**Danio rerio naa40 (N-alpha-acetyltransferase 40)**

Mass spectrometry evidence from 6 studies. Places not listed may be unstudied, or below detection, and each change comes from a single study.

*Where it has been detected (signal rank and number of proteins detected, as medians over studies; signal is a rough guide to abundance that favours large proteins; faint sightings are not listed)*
- endothelial cells | #840 of 2000 (1 study)
- retina | #880 of 1300 (1 study)
- PAC2 cells | #2800 of 6400 (1 study)
- larval trunk | #3000 of 6800 (1 study)
- larva | #3200 of 6000 (1 study)
- embryo | #3900 of 7700 (1 study)

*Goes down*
- zebrafish PAC2 embryonic cell line cultured cells; day 14 (stationary phase) vs day 8 (exponential phase): 1.8-fold (n=4)
- zebrafish PAC2 embryonic cell line cultured cells; day 28 (late stationary phase) vs day 4 (early exponential phase): 1.8-fold (n=3)